# Equus caballus PRKCSH (Glucosidase 2 subunit beta)

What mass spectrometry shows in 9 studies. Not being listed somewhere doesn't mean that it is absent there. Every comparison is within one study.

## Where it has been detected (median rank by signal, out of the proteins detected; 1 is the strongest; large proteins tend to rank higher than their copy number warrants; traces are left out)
  myofibroblasts | no. 130 of 3200 (1 study)
  superficial digital flexor tendon | no. 620 of 4600 (1 study)
  endometrium | no. 440 of 2000 (1 study)
  common digital extensor tendon | no. 690 of 3800 (1 study)
  deep digital flexor tendon | no. 730 of 3900 (1 study)
  seminal plasma | no. 310 of 550 (1 study)
  right atrium | no. 880 of 3900 (2 studies, 540 to 1200)
  left ventricle | no. 930 of 3600 (2 studies, 660 to 1200)
  left atrium | no. 890 of 3100 (3 studies, 550 to 1100)
  dental pulp | no. 550 of 880 (1 study)
  right ventricle | no. 1300 of 4600 (1 study)
  articular cartilage | no. 1200 of 3000 (1 study)